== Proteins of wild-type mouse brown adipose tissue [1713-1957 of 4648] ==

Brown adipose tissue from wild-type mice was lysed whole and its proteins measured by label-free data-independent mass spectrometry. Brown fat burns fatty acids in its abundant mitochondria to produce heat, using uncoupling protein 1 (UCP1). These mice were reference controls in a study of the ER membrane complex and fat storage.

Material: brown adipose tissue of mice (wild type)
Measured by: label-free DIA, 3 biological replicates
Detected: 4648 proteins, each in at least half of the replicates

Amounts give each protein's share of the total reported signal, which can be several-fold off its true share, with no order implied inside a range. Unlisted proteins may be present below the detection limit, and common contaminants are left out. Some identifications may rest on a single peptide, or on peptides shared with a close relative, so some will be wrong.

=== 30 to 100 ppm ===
Aarsd1, Alanyl-tRNA editing protein Aarsd1
Actr3b/Actr3, Actin-related protein 3B
Aimp1, Aminoacyl tRNA synthase complex-interacting multifunctional protein 1
Alas1, 5-aminolevulinate synthase, non-specific, mitochondrial
Ampd3, AMP deaminase 3
Anp32e, Acidic leucine-rich nuclear phosphoprotein 32 family member E
Ap1g1, AP-1 complex subunit gamma-1
Ap1s1, AP-1 complex subunit sigma-1A
Api5, Apoptosis inhibitor 5
Arfgap2, ADP-ribosylation factor GTPase-activating protein 2
Arhgap1, Rho GTPase-activating protein 1
Arhgef6/Arhgef7, Rho guanine nucleotide exchange factor 6
Arl1, ADP-ribosylation factor-like protein 1
Arl2, ADP-ribosylation factor-like protein 2
Arl6ip1, ADP-ribosylation factor-like protein 6-interacting protein 1
Arpc5l, Actin-related protein 2/3 complex subunit 5-like protein
Aspa, Aspartoacylase
Atp13a1, Endoplasmic reticulum transmembrane helix translocase
Atp6v1d, V-type proton ATPase subunit D
Atp6v1h, V-type proton ATPase subunit H
Atpaf1, ATP synthase mitochondrial F1 complex assembly factor 1
Bag6, Large proline-rich protein BAG6
Baz1b, Tyrosine-protein kinase BAZ1B
Bcam, Basal cell adhesion molecule
Bscl2, Seipin
Bub3, Mitotic checkpoint protein BUB3
Bzw1, eIF5-mimic protein 2
Calm1/Calm2/Calm3, Calmodulin-1
Caprin1, Caprin-1
Cavin3, Caveolae-associated protein 3
Cbx3/Cbx1, Chromobox protein homolog 3
Ccs, Copper chaperone for superoxide dismutase
Cd151, CD151 antigen
Cers2, Ceramide synthase 2
Chchd4, Mitochondrial intermembrane space import and assembly protein 40
Chmp4b, Charged multivesicular body protein 4b
Ciapin1, Anamorsin
Cltb, Clathrin light chain B
Clu, Clusterin
Coa7, Cytochrome c oxidase assembly factor 7
Cops4, COP9 signalosome complex subunit 4
Cops7a, COP9 signalosome complex subunit 7a
Cops8, COP9 signalosome complex subunit 8
Cox15, Heme A synthase COX15
Crls1, Cardiolipin synthase (CMP-forming)
Csde1, Cold shock domain-containing protein E1
Csrp1, Cysteine and glycine-rich protein 1
Cttn, Src substrate cortactin
Cyfip1, Cytoplasmic FMR1-interacting protein 1
Cyria/Cyrib, CYFIP-related Rac1 interactor A
Czib, CXXC motif containing zinc binding protein
Dad1, Dolichyl-diphosphooligosaccharide--protein glycosyltransferase subunit DAD1
Dazap1, DAZ-associated protein 1
Dctn1, Dynactin subunit 1
Ddah2, Putative hydrolase DDAH2
Ddx19a, ATP-dependent RNA helicase DDX19A
Ddx6, Probable ATP-dependent RNA helicase DDX6
Des, Desmin
Dhx15, ATP-dependent RNA helicase DHX15
Dnm2, Dynamin-2
Dnm3, Dynamin-3
Dpm1, Dolichol-phosphate mannosyltransferase subunit 1
Dpp3, Dipeptidyl peptidase 3
Dtd1, D-aminoacyl-tRNA deacylase 1
Dusp3, Dual specificity protein phosphatase 3
Ebf2/Ebf1, Transcription factor COE2
Eif1a/Eif1ax, Eukaryotic translation initiation factor 1A
Eif3h, Eukaryotic translation initiation factor 3 subunit H
Eif3i, Eukaryotic translation initiation factor 3 subunit I
Eif3l, Eukaryotic translation initiation factor 3 subunit L
Eif3m, Eukaryotic translation initiation factor 3 subunit M
Eif4b, Eukaryotic translation initiation factor 4B
Emc10, ER membrane protein complex subunit 10
Emc3, ER membrane protein complex subunit 3
Ephx1, Epoxide hydrolase 1
Erap1, Endoplasmic reticulum aminopeptidase 1
Ermp1, Endoplasmic reticulum metallopeptidase 1
Erp44, Endoplasmic reticulum resident protein 44
F2, Prothrombin
Faf2, FAS-associated factor 2
Fbp2, Fructose-1,6-bisphosphatase isozyme 2
Fscn1, Fascin
G3bp1, Ras GTPase-activating protein-binding protein 1
Gbp2, Guanylate-binding protein 2
Gfer, FAD-linked sulfhydryl oxidase ALR
Glrx, Glutaredoxin-1
Gnao1, Guanine nucleotide-binding protein G(o) subunit alpha
Gpihbp1, Glycosylphosphatidylinositol-anchored high density lipoprotein-binding protein 1
Grsf1, G-rich sequence factor 1
Gspt1, Eukaryotic peptide chain release factor GTP-binding subunit ERF3A
Gsr, Glutathione reductase, mitochondrial
H2-Ab1, H-2 class II histocompatibility antigen, A-Q beta chain
H2-D1, H-2 class I histocompatibility antigen, D-B alpha chain
Hars2, Histidine--tRNA ligase, mitochondrial
Hdhd5, Haloacid dehalogenase-like hydrolase domain-containing 5
Hmgn1, Non-histone chromosomal protein HMG-14
Hnmt, Histamine N-methyltransferase
Hras, GTPase HRas
Iars1, Isoleucine--tRNA ligase, cytoplasmic
Iscu, Iron-sulfur cluster assembly enzyme ISCU
Itga6, Integrin alpha-6
Itga7, Integrin alpha-7
Itih1, Inter-alpha-trypsin inhibitor heavy chain H1
Itpa, Inosine triphosphate pyrophosphatase
Kank3, KN motif and ankyrin repeat domain-containing protein 3
Kbtbd11, Kelch repeat and BTB domain-containing protein 11
Kif5a/Kif5b, Kinesin heavy chain isoform 5A
Kpna6/Kpna1, Importin subunit alpha-7
Lamtor2, Ragulator complex protein LAMTOR2
Lars1, Leucine--tRNA ligase, cytoplasmic
Ldah, Lipid droplet-associated hydrolase
Ldb3, LIM domain-binding protein 3
Lman2l, VIP36-like protein
Lpp, Lipoma-preferred partner homolog
Lsm4, U6 snRNA-associated Sm-like protein LSm4
Lsm6, U6 snRNA-associated Sm-like protein LSm6
Luc7l3, Luc7-like protein 3
Lyn/Yes1, Tyrosine-protein kinase Lyn
Lypla2, Acyl-protein thioesterase 2
Manf, Mesencephalic astrocyte-derived neurotrophic factor
Marchf5, E3 ubiquitin-protein ligase MARCHF5
Mars1, Methionine--tRNA ligase, cytoplasmic
Mecp2, Methyl-CpG-binding protein 2
Mrpl1, Large ribosomal subunit protein uL1m
Mrpl10, Large ribosomal subunit protein uL10m
Mrpl24, Large ribosomal subunit protein uL24m
Mrpl50, Large ribosomal subunit protein mL50
Mrpl54, Large ribosomal subunit protein mL54
Mrps11, Small ribosomal subunit protein uS11m
Mrps18b, Small ribosomal subunit protein mS40
Mrps31, Small ribosomal subunit protein mS31
Msi2, RNA-binding protein Musashi homolog 2
Mtatp8, ATP synthase F(0) complex subunit 8
Mtg1, Mitochondrial ribosome-associated GTPase 1
Mydgf, Myeloid-derived growth factor
Myo18a, Unconventional myosin-XVIIIa
Ncln, BOS complex subunit NCLN
Nhlrc2, NHL repeat-containing protein 2
Nhp2, H/ACA ribonucleoprotein complex subunit 2
Nln, Neurolysin, mitochondrial
Nqo2, Ribosyldihydronicotinamide dehydrogenase [quinone]
Nudt6, Nucleoside diphosphate-linked moiety X motif 6
Nudt8, Mitochondrial coenzyme A diphosphatase NUDT8
Nutf2, Nuclear transport factor 2
Osbp, Oxysterol-binding protein 1
Osgep, tRNA N6-adenosine threonylcarbamoyltransferase
P01864, Ig gamma-2A chain C region secreted form
Pald1, Paladin
Pecam1, Platelet endothelial cell adhesion molecule
Pfkfb2/Pfkfb1, 6-phosphofructo-2-kinase/fructose-2,6-bisphosphatase 2
Picalm, Phosphatidylinositol-binding clathrin assembly protein
Pitpna/Pitpnb, Phosphatidylinositol transfer protein alpha isoform
Pitrm1, Presequence protease, mitochondrial
Pm20d1, N-fatty-acyl-amino acid synthase/hydrolase PM20D1
Pnpla8, Calcium-independent phospholipase A2-gamma
Ppox, Protoporphyrinogen oxidase
Ppp1r7, Protein phosphatase 1 regulatory subunit 7
Ppp3cb/Ppp3ca, Serine/threonine-protein phosphatase 2B catalytic subunit beta isoform
Prep, Prolyl endopeptidase
Prkaa1, 5'-AMP-activated protein kinase catalytic subunit alpha-1
Prps1, Ribose-phosphate pyrophosphokinase 1
Psap, Prosaposin
Psmd6, 26S proteasome non-ATPase regulatory subunit 6
Psme3, Proteasome activator complex subunit 3
Ptpmt1, Phosphatidylglycerophosphatase and protein-tyrosine phosphatase 1
Pts, 6-pyruvoyl tetrahydrobiopterin synthase
Qars1, Glutamine--tRNA ligase
Rab35, Ras-related protein Rab-35
Ranbp1, Ran-specific GTPase-activating protein
Rbm14, RNA-binding protein 14
Rbm39, RNA-binding protein 39
Rbmxl1/Rbmx, RNA binding motif protein, X-linked-like-1
Rdh14, Retinol dehydrogenase 14
Rer1, Protein RER1
Rfk, Riboflavin kinase
Rnpep, Aminopeptidase B
Rpe, Ribulose-phosphate 3-epimerase
Rpia, Ribose-5-phosphate isomerase
Rragc, Ras-related GTP-binding protein C
Sarnp, SAP domain-containing ribonucleoprotein
Scarb2, Lysosome membrane protein 2
Sccpdh, Saccharopine dehydrogenase-like oxidoreductase
Scfd1, Sec1 family domain-containing protein 1
Sco1, Protein SCO1 homolog, mitochondrial
Sec23a/Sec23b, Protein transport protein Sec23A
Sec61a1/Sec61a2, Protein transport protein Sec61 subunit alpha isoform 1
Sephs2, Selenide, water dikinase 2
Sepsecs, O-phosphoseryl-tRNA(Sec) selenium transferase
Serpinf2, Alpha-2-antiplasmin
Sf1, Splicing factor 1
Sh3glb2, Endophilin-B2
Shmt2, Serine hydroxymethyltransferase, mitochondrial
Slc12a7, Solute carrier family 12 member 7
Slc1a3, Excitatory amino acid transporter 1
Slc25a46, Mitochondrial outer membrane protein SLC25A46
Snrnp70, U1 small nuclear ribonucleoprotein 70 kDa
Sntb2, Beta-2-syntrophin
Snu13, NHP2-like protein 1
Snx1, Sorting nexin-1
Snx5, Sorting nexin-5
Snx9, Sorting nexin-9
Sod3, Extracellular superoxide dismutase [Cu-Zn]
Sorbs3, Vinexin
Spg7, Mitochondrial inner membrane m-AAA protease component paraplegin
Srm, Spermidine synthase
Srrt, Serrate RNA effector molecule homolog
Ssb, Lupus La protein homolog
Stat1, Signal transducer and activator of transcription 1
Synj2bp, Synaptojanin-2-binding protein
Tapbp, Tapasin
Tax1bp3, Tax1-binding protein 3
Tfrc, Transferrin receptor protein 1
Tmem177, Transmembrane protein 177
Tmem186, Transmembrane protein 186
Tmem33, Transmembrane protein 33
Tmem43, Transmembrane protein 43
Tmem63a, Mechanosensitive cation channel TMEM63A
Tmod1/Tmod3/Tmod2, Tropomodulin-1
Tmod3, Tropomodulin-3
Tmx1, Thioredoxin-related transmembrane protein 1
Tmx3, Protein disulfide-isomerase TMX3
Tnnc2, Troponin C, skeletal muscle
Tnni2, Troponin I, fast skeletal muscle
Tnpo1/Tnpo2, Transportin-1
Tomm40l, Mitochondrial import receptor subunit TOM40B
Tor1aip1, Torsin-1A-interacting protein 1
Trim28, Transcription intermediary factor 1-beta
Trmt10c, tRNA methyltransferase 10 homolog C
Twf1, Twinfilin-1
Twf2, Twinfilin-2
U2af1, Splicing factor U2AF 35 kDa subunit
Ube2k, Ubiquitin-conjugating enzyme E2 K
Uchl3, Ubiquitin carboxyl-terminal hydrolase isozyme L3
Ufc1, Ubiquitin-fold modifier-conjugating enzyme 1
Ufd1, Ubiquitin recognition factor in ER-associated degradation protein 1
Uggt1, UDP-glucose:glycoprotein glucosyltransferase 1
Upf1, Regulator of nonsense transcripts 1
Usp9x, Ubiquitin carboxyl-terminal hydrolase 9X
Vars1, Valine--tRNA ligase
Vkorc1l1, Vitamin K epoxide reductase complex subunit 1-like protein 1
Vps13a, Intermembrane lipid transfer protein VPS13A
Vps25, Vacuolar protein-sorting-associated protein 25
Vps26b, Vacuolar protein sorting-associated protein 26B
Yars1, Tyrosine--tRNA ligase, cytoplasmic
Zyx, Zyxin